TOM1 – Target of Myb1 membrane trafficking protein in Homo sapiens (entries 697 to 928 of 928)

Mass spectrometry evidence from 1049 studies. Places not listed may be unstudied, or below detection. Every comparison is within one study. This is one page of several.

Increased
human iPSC-derived cardiomyocytes | day 60 vs day 5 of maturation, wild type | 4× (n=3)
human iPSC-derived cardiomyocytes | day 60 vs day 5 of maturation, cTnC D65A mutant | 4.2× (n=3)
human iPSC-derived endothelial cells vs human induced pluripotent stem cells | iPSC-derived endothelial cells (day 21) vs undifferentiated iPSCs | 2.1× (n=3)
human induced pluripotent stem cells differentiated into keratinocytes in culture | day 17 of differentiation vs day 0 | 1.8× (n=5)
human KOLF2.1J iPSCs differentiated into neurons in culture | day 10 of neuronal differentiation vs undifferentiated iPSCs | 1.8× (n=5)
human KOLF2.1J iPSCs differentiated into neurons in culture | day 14 of neuronal differentiation vs undifferentiated iPSCs | 1.9× (n=5)
human KOLF2.1J iPSCs differentiated into neurons in culture | day 21 of neuronal differentiation vs undifferentiated iPSCs | 1.8× (n=5)
human Ff-I01 iPSCs differentiated into hepatocyte-like cells in 2D culture | day 11 of differentiation vs day 0 iPSCs | 1.4× (n=3)
human Ff-I01 iPSCs differentiated into hepatocyte-like cells in 2D culture | day 13 of differentiation vs day 0 iPSCs | 2.7× (n=3)
human Ff-I01 iPSCs differentiated into hepatocyte-like cells in 2D culture | day 17 of differentiation vs day 0 iPSCs | 4× (n=2)
human Ff-I01 iPSCs differentiated into hepatocyte-like cells in 2D culture | day 21 of differentiation vs day 0 iPSCs | 4.6× (n=3)
human jejunal enteroids derived from adult stem cells | basal-out suspension culture vs Matrigel culture, both in differentiation medium for 6 days | 1.8× (n=4)
human jejunal enteroids derived from adult stem cells | apical-out suspension culture vs Matrigel culture, both in differentiation medium for 6 days | 3.4× (n=4)
human K562 cells with SNORD127 gene inactivated | PMA vs untreated, in SNORD127-inactivated cells | 1.9× (n=3)
human K562 cells with SNORD98 gene inactivated | PMA vs untreated, in SNORD98-inactivated cells | 1.7× (n=4)
lysosomes isolated by Lyso-IP from human K562 CRISPRi cells (total lysosomal extract) | ATP6V1E1 knockdown vs non-targeting control | 2× (n=3)
adjacent non-tumour kidney tissue from patients with chromophobe renal cell carcinoma | chromophobe renal cell carcinoma tumour vs adjacent healthy kidney tissue | 3.1× (n=10)
immortalized human KM155C25 skeletal muscle satellite cells | differentiation day 1 (24 h) vs proliferating myoblasts (day -1) | 1.5× (n=3)
immortalized human KM155C25 skeletal muscle satellite cells | differentiation day 2 (48 h) vs proliferating myoblasts (day -1) | 2× (n=3)
immortalized human KM155C25 skeletal muscle satellite cells | differentiation day 3 (72 h) vs proliferating myoblasts (day -1) | 2.3× (n=3)
immortalized human KM155C25 skeletal muscle satellite cells | differentiation day 4 (96 h) vs proliferating myoblasts (day -1) | 2.5× (n=3)
human LNCaP cells grown in charcoal-stripped serum medium | 10 nM R1881 vs ethanol vehicle | 1.8× (n=3)
human LUHMES cells differentiated towards neurons in culture | day 15 of differentiation vs day 0, wild type | 2.2× (n=3)
monocyte-derived myeloid cells from healthy human blood donors vs monocytes from healthy human blood donors | M1 macrophages vs monocytes | 1.8× (n=3)
monocyte-derived myeloid cells from healthy human blood donors vs monocytes from healthy human blood donors | M2 macrophages vs monocytes | 1.8× (n=3)
human MCF10A cells | TGF-β1 (10 days) vs untreated | 1.5× (n=2)
human MCF-7 breast cancer cells FACS-sorted from 3D spheroids | co-culture with neural progenitor cells vs spheroids alone | 1.4× (n=4)
human MCF7 breast cancer cells | STARD7 shRNA knockdown vs control shRNA | 2.7× (n=3)
human MDA-MB-231 breast cancer cells | palbociclib (7 days) vs DMSO, in serum-containing medium | 1.9× (n=2)
human MDA-MB-231 breast cancer cells | palbociclib (7 days) vs DMSO, serum-free medium for the last 24 h | 1.8× (n=3)
human MDA-MB-231 breast cancer cells vs human MCF-10A breast epithelial cells | MDA-MB-231 triple-negative breast cancer cells vs non-tumorigenic MCF-10A cells | 2× (n=9)
human MHH-ES-1 Ewing sarcoma cells with doxycycline-inducible EWSR1-FLI1 shRNA | doxycycline-induced EWSR1-FLI1 knockdown vs untreated | 2× (n=3)
human MOLM-14 acute myeloid leukemia cells | crenolanib plus HPI-1 combination vs DMSO control | 1.3× (n=3)
human OCI-Ly18 diffuse large B cell lymphoma cells | EZH2 inhibitor vs DMSO | 1.6× (n=4)
human PANC-1 pancreatic cancer cells | RMC-7977 (168 h) vs DMSO | 2.2× (n=3)
formalin-fixed paraffin-embedded pancreas tissue from people | acinar cell carcinoma vs normal | 1.8× (n=9)
formalin-fixed paraffin-embedded pancreas tissue from people | pancreatic ductal adenocarcinoma vs normal | 2.2× (n=9)
human ReNcell neural stem cells differentiated into neurons | day 3 vs day 0 of neuronal induction, 2D culture | 1.7× (n=2)
human ReNcell neural stem cells differentiated into neurons | day 8 vs day 0 of neuronal induction, 2D culture | 1.9× (n=2)
human ReNcell neural stem cells differentiated into neurons | day 18 vs day 0 of neuronal induction, 2D culture | 1.9× (n=2)
human ReNcell neural stem cells differentiated into neurons | day 8 vs day 0 of neuronal induction, 3D culture | 1.6× (n=2)
human ReNcell neural stem cells differentiated into neurons | day 18 vs day 0 of neuronal induction, 3D culture | 1.7× (n=2)
human SEM B-cell acute lymphoblastic leukemia cells carrying an auxin-inducible degron on CTCF | CTCF degradation by IAA (48 h) vs untreated | 1.3× (n=3)
human SH-SY5Y neuroblastoma cells | retinoic acid (7 days) vs vehicle | 2.9× (n=3)
human SH-SY5Y neuroblastoma cells | differentiated vs undifferentiated, wild type | 2.3× (n=3)
human SH-SY5Y neuroblastoma cells | retinoic acid in 3% FBS for 6 days vs undifferentiated | 1.6× (n=3)
human SH-SY5Y neuroblastoma cells | retinoic acid then retinoic acid plus TPA in 3% FBS for 6 days vs undifferentiated | 1.5× (n=3)
human SH-SY5Y neuroblastoma cells | differentiation for 10 days vs undifferentiated, wild type | 2.1× (n=3)
formalin-fixed paraffin-embedded soft tissue sarcoma tumours from patients | leiomyosarcoma vs undifferentiated pleomorphic sarcoma | 1.6× (n=10)
human SW620 colorectal adenocarcinoma cells vs human SW480 colorectal adenocarcinoma cells | SW620 vs SW480 cells | 1.4× (n=3)
human THP-1 monocytic cells | 40 nM bis-HTE-dd-cGAMP for 18 h vs untreated | 1.5× (n=4)
PMA-differentiated human THP-1 macrophages vs human THP-1 cells | PMA-differentiated M0 macrophages vs undifferentiated THP-1 monocytes | 4.7× (n=3)
chromatin fraction of human U2OS cells | H2O2 (60 min) vs untreated | 2× (n=4)
human WaGa Merkel cell carcinoma cells | TA shRNA knockdown vs no knockdown, both with doxycycline for 9 days | 1.7× (n=3)
human WaGa Merkel cell carcinoma cells | TA shRNA knockdown vs wild type (10 days) | 2.3× (n=3)

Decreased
human 22Rv1 prostate cancer cells | PeS-9 (4 µM, 48 h) vs DMSO vehicle | 1.9× (n=3)
primary B cells isolated from human peripheral blood and cultured | EBV infection (4 days) vs uninfected | 1.9× (n=3)
primary B cells isolated from human peripheral blood and cultured | EBV infection (7 days) vs uninfected | 2.2× (n=3)
primary B cells isolated from human peripheral blood and cultured | EBV infection (14 days) vs uninfected | 1.7× (n=3)
human bone marrow-derived mesenchymal stromal cells expanded in culture | adipogenic differentiation (14 days) vs undifferentiated | 1.9× (n=5)
human C3A hepatocellular carcinoma cells | 3D culture vs 2D culture | 1.8× (n=3)
human Calu-3 lung adenocarcinoma cells | alpha variant SARS-CoV-2 (7 days) vs not infected | 1.4× (n=3)
human CRL-1620 brain cancer cells | Plasmax vs DMEM culture medium | 1.8× (n=3)
esophageal biopsies from people | active eosinophilic esophagitis vs controls without active disease | 2.7× (n=15)
esophageal biopsies from humans | Barrett's esophagus vs normal esophagus | 4.3× (n=5)
laser-microdissected epithelial cells from human fallopian tube lesions and high-grade serous carcinoma | STIL vs FOXJ1-negative epithelium | 1.5× (n=8)
laser-microdissected epithelial cells from human fallopian tube lesions and high-grade serous carcinoma | p53 signature vs FOXJ1-negative epithelium | 1.6× (n=5)
laser-microdissected epithelial cells from human fallopian tube lesions and high-grade serous carcinoma | invasive carcinoma vs FOXJ1-negative epithelium | 1.6× (n=6)
human HEK293 cells grown on glucose medium | Orf9b expression vs mock, in TOM70 knockdown cells | quantified only in TOM70 KD mock (n=4)
human HEK293T cells | NDUFB10 knockout vs wild type | 1.5× (n=3)
human HEK293T cells | MG132 vs DMSO in cysteine-free medium | 1.8× (n=4)
human HEK293T cells | MLN4924 vs DMSO in cysteine-free medium | 1.6× (n=4)
immature hepatocytes (day 16 of differentiation) derived from human embryonic stem cells | HNF4A DNA-binding domain deletion vs wild type, at day 16 | 1.9× (n=4)
human HT-1080 cells | NCGC-6782 (1 µM, 24 h) vs DMSO | 1.9× (n=4)
human HT-29 colorectal adenocarcinoma cells | 50 µM mitragynine (24 h) vs DMSO vehicle | 1.7× (n=5)
human Huh7 hepatoma cells | MERS-CoV infection (24 h) vs mock | 1.4× (n=3)
infrarenal abdominal aorta tissue from human adults | aneurysm tissue without thrombus vs control aorta | 1.7× (n=5)
small extracellular vesicles from the supernatant of human iPSC-derived astrocytes | JC polyomavirus infection (day 14) vs mock infection | 1.8× (n=4)
small extracellular vesicles from the supernatant of human iPSC-derived astrocytes | JC polyomavirus infection (day 21) vs mock infection | 2.2× (n=4)
small extracellular vesicles from the supernatant of human iPSC-derived astrocytes | JC polyomavirus infection (day 28) vs mock infection | 2.6× (n=4)
small extracellular vesicles from the supernatant of human iPSC-derived astrocytes | TNFα and IL-1β stimulation (14 days) vs unstimulated | 1.8× (n=5)
human Ff-I01 iPSCs differentiated into hepatocyte-like cells in 2D culture | day 4 of differentiation vs day 0 iPSCs | 1.7× (n=2)
human Ff-I01 iPSCs differentiated into hepatocyte-like cells in 2D culture | day 7 of differentiation vs day 0 iPSCs | 1.3× (n=3)
human K029A melanoma cells | chronic BRAF-inhibitor resistant vs parental, both DMSO-treated | 5.2× (n=3)
airway cells laser-microdissected from human lung tissue sections | fibrotic honeycomb airways vs non-fibrotic control airways | 1.5× (n=6)
early-stage non-small cell lung cancer tumours | large cell neuroendocrine carcinoma vs adenocarcinoma | 1.4× (n=10)
primary non-small cell lung tumours from patients | squamous cell carcinoma vs adenocarcinoma | 1.7× (n=24)
IL-2 expanded human MAIT cells isolated from blood and cultured | stimulation (anti-CD3/CD28, IL-12, IL-18, 18 h) vs IL-2 only | 2.2× (n=4)
human induced pluripotent stem cell-derived retinal pigment epithelium monolayers | 48 h after enzymatic dissociation vs undissociated monolayer | 1.4× (n=3)
in vitro differentiated human SGBS adipocytes | rosiglitazone vs DMSO (4 days) | 1.9× (n=4)
in vitro differentiated human SGBS adipocytes | 10 µM TBBPS vs DMSO (4 days) | 1.7× (n=4)
human SKOV3-IP1 ovarian cancer cells | 500 nM decitabine vs untreated | 2× (n=3)
human THP-1 cells | Semliki Forest virus infection vs mock | quantified only in mock (n=4)
PMA-differentiated human THP-1 macrophages | MVA infection (12 h) vs mock-infected (12 h) | 1.4× (n=2)
PMA-differentiated human THP-1 macrophages | MVA infection with cytosine arabinoside (12 h) vs mock-infected (12 h) | 1.4× (n=2)
laser-microdissected formalin-fixed post-mortem human brain tissue | MS chronic inactive lesion vs MS periplaque white matter | 5.2× (n=3)

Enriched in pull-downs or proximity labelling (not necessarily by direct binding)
anti-HA pull-downs from human A549 cells expressing HA-tagged viral proteins | HA-SARS-CoV-2 ORF3 pull-down vs control pull-down | 3.5× (n=4)
anti-HA pull-downs from human A549 cells expressing HA-tagged viral proteins | HA-SARS-CoV ORF9b pull-down vs control pull-down | 6.3× (n=4)
anti-HA immunoprecipitates from human ARPE19 cells with doxycycline-inducible CLN3-HA | CLN3-HA pull-down in complete medium vs control pull-down | 8.1× (n=3)
anti-HA immunoprecipitates from human ARPE19 cells with doxycycline-inducible CLN3-HA | CLN3-HA pull-down under starvation vs control pull-down | 7.4× (n=3)
streptavidin pull-downs of biotinylated ubiquitin probes from human cell lysate | Ub-ADPr probe pull-down vs Ub75 control probe, without H2O2 | quantified only in Ub-ADPr no H2O2 (n=3)
anti-HA pull-downs from human cultured cells arrested in mitosis with nocodazole and treated with BI-2536 | PLK1-3HA pull-down vs control pull-down | 5.2× (n=6)
streptavidin pull-downs of biotinylated proteins from human T-REx Flp-In HEK293 cells expressing Flag-miniTurbo | miniTurbo-NEDD4-1 proximity labeling vs miniTurbo alone | 5.7× (n=2)
BirA*-FLAG bait BioID streptavidin pull-downs from human Flp-In T-REx 293 cells | Kir2.1 wild-type BioID vs transmembrane control BioID | quantified only in Kir2.1 WT (n=3)
BirA*-FLAG bait BioID streptavidin pull-downs from human Flp-In T-REx 293 cells | Kir2.1 Δ314-315 mutant BioID vs transmembrane control BioID | quantified only in Kir2.1 mutant (n=3)
anti-FLAG Virotrap particle pull-downs from human HEK293T cells | mature ISG15 bait vs eDHFR bait, both with interferon-α for 24 h | 5.3× (n=4)
anti-FLAG Virotrap particle pull-downs from human HEK293T cells | non-conjugatable ISG15 bait vs eDHFR bait, both with interferon-α for 24 h | 4.9× (n=4)
anti-FLAG Virotrap particle pull-downs from human HEK293T cells | ISG15 precursor bait vs eDHFR bait, both with interferon-α for 24 h | 4.8× (n=4)
Strep-Tactin pull-downs from human HEK293T cell lysate | ubiquitin pull-down vs empty beads | 80× (n=3)
lysosome immunoprecipitations from human 293T cells expressing tagged TMEM192 | TMEM192-3xHA vs TMEM192-2xFLAG IP, in parental cells | quantified only in PAR HA LysoIP (n=4)
lysosome immunoprecipitations from human 293T cells expressing tagged TMEM192 | TMEM192-3xHA vs TMEM192-2xFLAG IP, in TECPR2 mutant cells | 140× (n=4)
streptavidin pull-downs of biotinylated proteins from human HEK293T cells | APEX2-HspB2 with equimolar HspB3 vs APEX2-NLS control | 2.4× (n=2)
streptavidin pull-downs of APEX2-biotinylated proteins from human HEK293T cells | lysosomal APEX2 (LAMP1) vs cytosolic APEX2 (NES) | 4.9× (n=3)
streptavidin pull-downs of APEX2-biotinylated proteins from human HEK293T cells | late endosome/lysosome APEX2 (LAMTOR1) vs cytosolic APEX2 (NES) | 3.2× (n=3)
anti-FLAG pull-downs from human HEK293T cells expressing dCas9 and a CXCR4-targeting gRNA | MCP-BEL1-VP16x2 pull-down vs unfused MCP pull-down | quantified only in BEL1-VP16x2 (n=4)
anti-FLAG pull-downs from human HEK293T cells expressing dCas9 and a CXCR4-targeting gRNA | MCP-VP16x2-BEL1 pull-down vs unfused MCP pull-down | quantified only in VP16x2-BEL1 (n=4)
anti-FLAG pull-downs from human HEK293T cells expressing dCas9 and a CXCR4-targeting gRNA | MCP-E1A-HSF1-MLLx3 pull-down vs unfused MCP pull-down | quantified only in E1A-HSF1-MLLx3 (n=4)
anti-FLAG pull-downs from human HEK293T cells expressing dCas9 and a CXCR4-targeting gRNA | MCP-VIRF2-ICP4-11-MLLx3 pull-down vs unfused MCP pull-down | quantified only in VIRF2-ICP4-MLLx3 (n=4)
anti-AAK1 immunoprecipitates from human hTERT RPE1 cells | anti-AAK1 IP from wild-type vs AAK1 knockout cells | 5.3× (n=4)
streptavidin pull-downs of biotinylated proteins from human Jurkat T cells | Kv1.3-TurboID fusion pull-down vs non-TurboID control pull-down | quantified only in Kv1.3-TurboID (n=3)
anti-galectin-9 immunoprecipitates from human monocyte-derived dendritic cells vs anti-IgG isotype control immunoprecipitates from human monocyte-derived dendritic cells | galectin-9 IP vs isotype IgG IP | quantified only in Gal9 IP (n=3)
immunoprecipitates from oocyte-like cells differentiated from human H9 embryonic stem cells with BMP4 and BOLL overexpression | anti-BOLL pull-down vs IgG control pull-down | 2.4× (n=2)

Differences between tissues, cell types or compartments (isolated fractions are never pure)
Homo sapiens A549 cells | late vs early endosomes, infected without amphotericin B | 2.7× higher (n=3)
Homo sapiens | primary adipocytes vs stromal vascular fraction | 2.9× higher (n=7)
guanidine-HCl extracts of thoracic aortic aneurysm tissue from patients | anion exchange late peak vs early peak | 9.9× lower (n=3)
Homo sapiens | blood outgrowth endothelial cells vs umbilical vein endothelial cells, both untreated | 1.5× higher (n=3)
extracellular vesicles isolated by density gradient from postmortem brain tissue of individuals with Alzheimer's disease | density fraction 4 (endo-lysosomal-enriched EVs) vs fraction 1 (plasma membrane-enriched EVs) | 1.7× higher (n=8)
archival FFPE triple-negative breast cancer tissue, laser-microdissected cellular neighborhoods | immune-enriched vs tumor-enriched cellular neighborhood | 2.1× higher (n=4)
Homo sapiens | cancer-associated fibroblasts vs cancer cell lines | 2.9× higher (n=3)
Homo sapiens cardiac progenitor cells extracellular vesicles | P1 subpopulation vs unfractionated bulk sEVs | 2× higher (n=4)
Homo sapiens cardiac progenitor cells extracellular vesicles | P2 subpopulation vs unfractionated bulk sEVs | 2.5× higher (n=4)
small extracellular vesicles from human cardiac progenitor cell cultures, SEC-separated | P3 vs P2 subpopulation | 2.4× lower (n=4)
Homo sapiens CD4+ T cells | nucleus vs cytosol, resting cells | 2.7× lower (n=3)
Homo sapiens CD4+ T cells | membrane/organelle fraction vs cytosol, resting cells | 2.6× lower (n=3)
cortical brain tissue of healthy adult humans | isolated cerebral vessels vs bulk cortical tissue | 3.8× lower (n=4)
laser-microdissected epithelial cells from human fallopian tube lesions and high-grade serous carcinoma | FOXJ1-positive vs FOXJ1-negative epithelium | 1.6× higher (n=25)
Homo sapiens | fibroblasts vs iPSCs | 4.5× higher (n=3)
Homo sapiens | foreskin fibroblasts vs H9 embryonic stem cells | 1.9× higher (n=3)
Homo sapiens | foreskin fibroblasts vs HS980 embryonic stem cells | 2.3× higher (n=3)
Homo sapiens foreskin fibroblasts | nuclear vs cytoplasmic fraction, mock-infected | 2.2× lower (n=3)
Homo sapiens | HCT116 vs HCT15 cells, both with BSA vehicle | 1.9× higher (n=6)
Homo sapiens HEK293F cells | nuclear fraction vs cytoplasmic fraction | 3.6× lower (n=4)
human HEK293T cells expressing cleavable epitope-tagged REEP5 | microsomes vs cell lysate | 1.6× higher (n=3)
Homo sapiens | HepG2 cells vs PH5CH hepatocytes | 2.2× higher (n=3)
Homo sapiens | Huh-7 Lunet hepatoma cells vs HEK293 cells | 1.8× higher (n=4)
Homo sapiens | HUVECs vs iPSCs | 1.9× higher (n=3)
extracellular vesicles from conditioned medium of human Jurkat cells | 100,000 g pellet vs 10,000 g pellet | 2× higher (n=3)
extracellular vesicles from human MDA-MB-231 breast cancer cells | MoVes vs small EVs | 2.9× lower (n=3)
Homo sapiens | islets vs exocrine tissue, non-pregnant | 1.7× higher (n=6)
Homo sapiens | stroma vs tumor epithelium | 2.1× higher (n=15)
Homo sapiens | regulatory T cells vs conventional CD4+ T cells | 1.7× higher (n=3)
Homo sapiens trophectoderm stem cells | extruded nanovesicles vs whole cell lysate | 5.2× lower (n=5)
Homo sapiens trophectoderm stem cells | extracellular vesicles vs whole cell lysate | 2.8× higher (n=6)
Homo sapiens | whole adipose tissue vs stromal vascular fraction | 2.1× higher (n=7)
laser-microdissected formalin-fixed post-mortem human brain tissue | white matter vs cortex in control brain | 2.2× lower (n=3)

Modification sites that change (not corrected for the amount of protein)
S160 phosphorylation (O60784): human BL-2 Burkitt lymphoma cells | 30 min anti-IgM stimulation vs unstimulated, both with DMSO solvent | 1.4× higher (n=2)
S160 phosphorylation (O60784): human BT-474 cells | 10% serum (10 min) vs untreated | 2.1× higher (n=4)
S160 phosphorylation (O60784): human cardiac myocytes (HCM) in culture | 10% serum (10 min) vs untreated | 6.3× higher (n=4)
S160 phosphorylation (O60784): human DLD-1 cells | 10% serum (10 min) vs untreated | 4.2× higher (n=4)
S160 phosphorylation (O60784): human HaCaT cells | 10% serum (10 min) vs untreated | 4.3× higher (n=4)
S160 phosphorylation (O60784): human HCT116 cells | Salmonella infection (30 min) vs uninfected | 3.1× higher (n=3)
S160 phosphorylation (O60784): human HCT116 cells | Salmonella infection for 2 h vs 30 min | 2.3× lower (n=3)
S160 phosphorylation (O60784): human HepG2 cells | 10% serum (10 min) vs untreated | 2.3× higher (n=4)
S160 phosphorylation (O60784): human MIA PaCa-2 cells | 10% serum (10 min) vs untreated | 2.4× higher (n=4)
S160 phosphorylation (O60784): human ML-1 cells | 10% serum (10 min) vs untreated | 2.8× higher (n=4)
S160 phosphorylation (O60784): human skin-derived mast cells cultured from skin | SCF (8 min) vs untreated | 10× higher (n=3)
S160 phosphorylation (O60784): human skin-derived mast cells cultured from skin | SCF (30 min) vs untreated | quantified only in SCF 30 min (n=3)
S160 phosphorylation (O60784): human skin-derived mast cells cultured from foreskin tissue | SCF (8 min) vs untreated | quantified only in SCF 8 min (n=3)
S160 phosphorylation (O60784): human skin-derived mast cells cultured from foreskin tissue | SCF (30 min) vs untreated | quantified only in SCF 30 min (n=3)
S160 phosphorylation (O60784): CMAS knockout THP-1 macrophages stimulated with LPS | lipid-tethered Siglec-9 glycopolypeptide vs vehicle, both with LPS for 5 min | 2.1× higher (n=3)
S336 phosphorylation (O60784): human PANC-1 pancreatic carcinoma cells | vvDD-IL2 vaccinia virus infection vs mock | 1.3× higher (n=4)
S355 phosphorylation (O60784): human DLD-1 cells | 10% serum (10 min) vs untreated | 1.6× higher (n=4)
S355 phosphorylation (O60784): FACS-sorted erythroid cells from in vitro differentiation of human CD34+ hematopoietic stem and progenitor cells | orthochromatic stage vs polychromatophilic stage | 1.9× higher (n=4)
S355 phosphorylation (O60784): human HaCaT cells | 10% serum (10 min) vs untreated | 3.4× higher (n=4)
S355 phosphorylation (O60784): human HCT116 cells | Salmonella infection (30 min) vs uninfected | 6.3× higher (n=3)
S355 phosphorylation (O60784): human HCT116 cells | Salmonella infection (2 h) vs uninfected | 3.9× higher (n=3)
S355 phosphorylation (O60784): human ML-1 cells | 10% serum (10 min) vs untreated | 1.5× higher (n=4)
S355 phosphorylation (O60784): human pancreatic ductal adenocarcinoma cells | copanlisib plus subasumstat (24 h) vs vehicle control (24 h) | 2.8× higher (n=3)
S355 phosphorylation (O60784): human retinal pigment epithelial cells | okadaic acid vs untreated | 5.9× higher (n=3)
S355 phosphorylation (O60784): differentiated human SGBS adipocytes at day 12 vs human SGBS preadipocytes | differentiated adipocytes (solvent) vs preadipocytes | 13× lower (n=4)
S355 phosphorylation (O60784): CMAS knockout THP-1 macrophages stimulated with LPS | lipid-tethered Siglec-9 glycopolypeptide vs vehicle, both with LPS for 5 min | 1.9× higher (n=3)
S355 phosphorylation (O60784): human U251 glioblastoma cells | 10 µM ALGERNON (72 h) vs untreated | 2.8× lower (n=4)
S359 phosphorylation (O60784): human pancreatic ductal adenocarcinoma cells | copanlisib plus subasumstat (24 h) vs vehicle control (24 h) | 2.7× higher (n=3)
S359 phosphorylation (O60784): human SH-SY5Y neuroblastoma cells, serum-starved for 4 h | 1Ins analog (10 nM, 15 min) vs unstimulated | 1.7× lower (n=6)
S359 phosphorylation (O60784): human pluripotent stem cells differentiating into cerebral organoids | 1 day vs 0 min of differentiation | 1.6× lower (n=4)
S359 phosphorylation (O60784): human pluripotent stem cells differentiating into cerebral organoids | 4 days vs 0 min of differentiation | 2.4× lower (n=4)
S359 phosphorylation (O60784): human pluripotent stem cells differentiating into cerebral organoids | 8 days vs 0 min of differentiation | 1.9× lower (n=4)
S359 phosphorylation (O60784): human U251 glioblastoma cells | 10 µM L41 (72 h) vs untreated | 2.7× higher (n=4)
S376 phosphorylation (O60784): human BL-2 Burkitt lymphoma cells | 30 min anti-IgM stimulation vs unstimulated, both with DMSO solvent | 2.1× higher (n=2)
S376 phosphorylation (O60784): human retinal pigment epithelial cells | USP7 inhibitor (4 h) vs untreated | 1.5× higher (n=2)
S376 phosphorylation (O60784): human retinal pigment epithelial cells | okadaic acid vs untreated | 3.4× higher (n=3)
S376 phosphorylation (O60784): human RPE1 epithelial cells | DYRK1B-SFB overexpression (doxycycline, 36 h) vs DYRK1B control line | 3.9× higher (n=2)
S376 phosphorylation (O60784): human RPE-1 retinal pigment epithelial cells | kinase-dead DYRK1A(K188R)-SFB vs wild-type DYRK1A-SFB overexpression | 1.6× higher (n=4)
S461 phosphorylation (O60784): washed blood platelets from healthy adult volunteers | CRP-XL (10 µg/ml, 5 min) vs resting | 1.5× higher (n=5)
S461 phosphorylation (O60784): human MDA-MB-231 breast cancer cells | 500 nM HSND80 (4 h) vs DMSO | 3.2× lower (n=4)
S461 phosphorylation (O60784): human RPE1 epithelial cells | DYRK1B-SFB overexpression (doxycycline, 36 h) vs DYRK1B control line | 1.7× lower (n=2)
S462 phosphorylation (O60784): human BL-2 Burkitt lymphoma cells | 30 min anti-IgM stimulation vs unstimulated, both with DMSO solvent | 2.1× higher (n=2)
S462 phosphorylation (O60784): human BT-474 cells | 10% serum (10 min) vs untreated | 1.9× higher (n=4)
S462 phosphorylation (O60784): human cardiac myocytes (HCM) in culture | 10% serum (10 min) vs untreated | 3.7× higher (n=4)
S462 phosphorylation (O60784): human DLD-1 cells | 10% serum (10 min) vs untreated | 1.8× higher (n=4)
S462 phosphorylation (O60784): human HaCaT cells | 10% serum (10 min) vs untreated | 1.9× higher (n=4)
S462 phosphorylation (O60784): human Jurkat T cells | activation for 15 min vs unstimulated | 3× higher (n=3)
S462 phosphorylation (O60784): human Jurkat T cells | activation for 6 h vs unstimulated | 2.7× higher (n=3)
S462 phosphorylation (O60784): human ML-1 cells | 10% serum (10 min) vs untreated | 1.9× higher (n=4)
S462 phosphorylation (O60784): human MM.1S multiple myeloma cells | z-VAD-FMK added to carfilzomib vs carfilzomib alone | 2.3× higher (n=3)
S462 phosphorylation (O60784): human PANC-1 pancreatic carcinoma cells | vvDD-IL2 vaccinia virus infection vs mock | 1.8× higher (n=4)
S462 phosphorylation (O60784): human skin-derived mast cells cultured from skin | SCF (8 min) vs untreated | 13× higher (n=3)
S462 phosphorylation (O60784): human skin-derived mast cells cultured from skin | SCF (30 min) vs untreated | 21× higher (n=3)
S462 phosphorylation (O60784): human skin-derived mast cells cultured from foreskin tissue | SCF (8 min) vs untreated | 13× higher (n=3)
S462 phosphorylation (O60784): human skin-derived mast cells cultured from foreskin tissue | SCF (30 min) vs untreated | 21× higher (n=3)
S462 phosphorylation (O60784): human SW-480 colorectal adenocarcinoma cells | LB-100 (4 µM, 12 h) vs untreated | 1.9× higher (n=4)
S462 phosphorylation (O60784): CMAS knockout THP-1 macrophages stimulated with LPS | lipid-tethered Siglec-9 glycopolypeptide vs vehicle, both with LPS for 5 min | 2× higher (n=3)
S462 phosphorylation (O60784): human U251 glioblastoma cells | 10 µM ALGERNON (72 h) vs untreated | 2× higher (n=4)
S462 phosphorylation (O60784): human WM239a melanoma cells stably expressing BRAF V600E | trametinib (1 µM, 2 h) vs DMSO | 2.5× lower (n=4)
S462 and/or S464 phosphorylation (O60784): differentiated human SGBS adipocytes at day 12 | 2 µM rosiglitazone vs solvent control | quantified only in rosiglitazone (n=4)
S462 and/or S464 phosphorylation (O60784): differentiated human SGBS adipocytes at day 12 vs human SGBS preadipocytes | differentiated adipocytes (solvent) vs preadipocytes | quantified only in preadipocytes (n=4)
S464 phosphorylation (O60784): human cardiac myocytes (HCM) in culture | 10% serum (10 min) vs untreated | 88× lower (n=4)
S464 phosphorylation (O60784): human ML-1 cells | 10% serum (10 min) vs untreated | 450× lower (n=4)
S473 phosphorylation (O60784): human PANC-1 pancreatic carcinoma cells | vvDD-IL2 vaccinia virus infection vs mock | 1.4× higher (n=4)
T164 phosphorylation (O60784): human cardiac myocytes (HCM) in culture | 10% serum (10 min) vs untreated | 4.8× higher (n=4)
T164 phosphorylation (O60784): human ML-1 cells | 10% serum (10 min) vs untreated | 2.8× higher (n=4)
T164 phosphorylation (O60784): human skin-derived mast cells cultured from skin | SCF (8 min) vs untreated | quantified only in SCF 8 min (n=3)
T164 phosphorylation (O60784): human skin-derived mast cells cultured from skin | SCF (30 min) vs untreated | quantified only in SCF 30 min (n=3)
T164 phosphorylation (O60784): human skin-derived mast cells cultured from foreskin tissue | SCF (8 min) vs untreated | quantified only in SCF 8 min (n=3)
T164 phosphorylation (O60784): human skin-derived mast cells cultured from foreskin tissue | SCF (30 min) vs untreated | quantified only in SCF 30 min (n=3)
Y386 phosphorylation (O60784): human BL-2 Burkitt lymphoma cells | 30 min anti-IgM stimulation vs unstimulated, both with DMSO solvent | 2.2× higher (n=2)
Y386 phosphotyrosine (O60784): washed blood platelets from healthy adult volunteers | CRP-XL (10 µg/ml, 5 min) vs resting | 6.4× higher (n=5)
Y386 tyrosine phosphorylation (O60784): human HBL1 B-cell lymphoma cells | CSK inhibitor (15 min) vs DMSO | 2.1× higher (n=3)
Y386 phosphotyrosine (O60784): human TMD8 lymphoma cells expressing BTK | BTK L528W vs wild-type BTK, both DMSO-treated | 1.4× higher (n=2)
Y386 phosphotyrosine (O60784): human TMD8 lymphoma cells expressing BTK | pirtobrutinib vs DMSO in wild-type BTK cells | 1.6× higher (n=2)
Y386 phosphotyrosine (O60784): human TMD8 lymphoma cells expressing BTK | pirtobrutinib vs DMSO in BTK L528W cells | 1.4× higher (n=3)
Y386 tyrosine phosphorylation (O60784): human TMD8 B-cell lymphoma cells expressing analog-sensitive CSK-T266G | 3-IB-PP1 (15 min) vs DMSO | 5.8× higher (n=2)